Title: PE P-19:1_18:0

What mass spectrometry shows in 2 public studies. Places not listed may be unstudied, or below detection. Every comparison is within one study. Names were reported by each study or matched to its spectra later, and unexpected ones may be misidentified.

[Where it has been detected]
• blood serum (Mus musculus) [1 study]
• feces (Mus musculus) [1 study]
• CD8+ T cells (Mus musculus) [1 study]

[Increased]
• high-cellulose purified diet vs low-fiber purified diet, both with anti-PD-1 — feces of female C57BL/6J mice bearing subcutaneous tumors — 3x (n=6)

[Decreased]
• G6pd knockout vs G6pd control — activated splenic naive CD8+ T cells from male C57BL/6J mice, cultured with anti-CD3, anti-CD28 and IL-2 for 24 h — 2x (n=3)
• grain-based chow vs low-fiber purified diet, both with anti-PD-1 — feces of female C57BL/6J mice bearing subcutaneous tumors — 4.9x (n=6)